## hisF (Imidazole glycerol phosphate synthase subunit HisF) in Escherichia coli

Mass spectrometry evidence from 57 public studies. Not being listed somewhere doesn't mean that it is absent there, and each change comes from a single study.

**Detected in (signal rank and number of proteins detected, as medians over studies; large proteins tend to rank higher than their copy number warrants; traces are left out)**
• cultured cells (Escherichia coli with Piromyces finnis)  rank 300 of 1600 (1 study)
• cultured cells (Escherichia coli with Eggerthella lenta)  rank 480 of 1300 (1 study)
• cultured cells  rank 600 of 1800 (48 studies, middle half 400 to 940)
• adhered cells  rank 660 of 950 (1 study)
• cultured cells (Escherichia coli with Escherichia virus T7)  rank 1300 of 2700 (1 study)
• biofilm  rank 1200 of 2100 (2 studies, 1000 to 1300)
• cultured cells (Escherichia coli with Escherichia phage hildybeyeler)  rank 1500 of 2400 (1 study)

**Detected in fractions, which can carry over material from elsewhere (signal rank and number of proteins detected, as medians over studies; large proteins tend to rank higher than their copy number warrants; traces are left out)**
• cultured cells, soluble fraction  rank 360 of 2100 (1 study)
• culture medium (Escherichia phage lambda with Escherichia coli)  rank 450 of 1500 (1 study)
• cultured cells, insoluble fraction  rank 580 of 2100 (1 study)

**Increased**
• norvaline added vs no addition, editing-deficient IleRS with clpB deletion [Escherichia coli K-12 cells]: 2.2x (n=4)
• norvaline added vs no addition, editing-deficient IleRS [Escherichia coli K-12 cells]: 2.5x (n=4)
• nitroxoline-resistant mutant M7 vs wild type [Escherichia coli ATCC 25922 grown to early stationary phase in Mueller-Hinton broth]: 1.7x (n=4)
• K4M-derived strains (cnFDH) vs K4e parent (psFDH), during mevalonate production [formatotrophic engineered Escherichia coli strains carrying a mevalonate pathway plasmid, grown on formate and glucose]: 3.8x (n=4)
• K4M* strain vs K4e parental strain, during mevalonate production [engineered formatotrophic Escherichia coli K4 strains carrying the mevalonate pathway plasmid]: 3.2x (n=4)
• evolved K4Me1 vs K4e parental strain, during mevalonate production [engineered formatotrophic Escherichia coli K4 strains carrying the mevalonate pathway plasmid]: 3x (n=4)
• evolved K4Me2 vs K4e parental strain, during mevalonate production [engineered formatotrophic Escherichia coli K4 strains carrying the mevalonate pathway plasmid]: 5.8x (n=4)
• K4M* strain vs K4e parental strain [engineered formatotrophic Escherichia coli K4 strains]: 2.1x (n=3)
• evolved K4Me2 vs K4e parental strain [engineered formatotrophic Escherichia coli K4 strains]: 2.6x (n=3)
• argR deletion vs wild type, both in glucose [Escherichia coli BW25113 cells grown in M9 minimal medium]: 1.5x (n=3)
• argR deletion vs wild type, both in glucose plus L-arginine [Escherichia coli BW25113 cells grown in M9 minimal medium]: 1.9x (n=3)
• argR deletion vs wild type, both in glucose plus casamino acids [Escherichia coli BW25113 cells grown in M9 minimal medium]: 1.9x (n=3)
• Resc4 expression vs natural metC expression [soluble fraction of E. coli delta metC cells grown in minimal medium to stationary phase]: 2.9x (n=3)
• EPEC-0 infection (2 h) vs uninfected [human SNU-C5 colorectal cancer cells]: 6.8x (n=2)
• EPEC-1 infection (2 h) vs uninfected [human SNU-C5 colorectal cancer cells]: 33x (n=2)
• EPEC-2 infection (2 h) vs uninfected [human SNU-C5 colorectal cancer cells]: 21x (n=2)
• EPEC-1 TirAA infection (2 h) vs uninfected [human SNU-C5 colorectal cancer cells]: 37x (n=2)

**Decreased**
• exponential phase vs lag phase [Escherichia coli K-12 DH5α cells grown in M9LB medium]: 1.5x (n=3)
• exponential phase vs lag phase [OOPS interphase (protein-RNA adducts) from UV-cross-linked Escherichia coli K-12 DH5α cells grown in M9LB medium]: 1.4x (n=3)
• sdsR deletion vs wild type [Escherichia coli K-12 MG1655 cells grown in Gutnick minimal medium and nitrogen-starved for 24 h]: 1.4x (n=3)
• lon E240K suppressor vs rnpA49 parent, both at 30 C [Escherichia coli K-12 MG1655 cultures]: 1.9x (n=2)
• lon E240K suppressor vs rnpA49 parent, both at 40 C [Escherichia coli K-12 MG1655 cultures]: 2.8x (n=2)
• 5x rnpA49 amplification vs rnpA49 parent, both at 30 C [Escherichia coli K-12 MG1655 cultures]: 3.2x (n=2)
• 5x rnpA49 amplification vs rnpA49 parent, both at 40 C [Escherichia coli K-12 MG1655 cultures]: 3.3x (n=2)
• recA deletion vs wild type, both treated with ciprofloxacin [Escherichia coli ATCC 25922 cultures in LB medium]: 1.9x (n=6)
• glucose plus casamino acids vs glucose only, wild type [Escherichia coli BW25113 cells grown in M9 minimal medium]: 3.9x (n=3)
• glucose plus casamino acids vs glucose only, argR deletion [Escherichia coli BW25113 cells grown in M9 minimal medium]: 3.1x (n=3)
• glucose plus casamino acids vs glucose only, strain LY177 [Escherichia coli cells grown in M9 minimal medium]: 3.9x (n=3)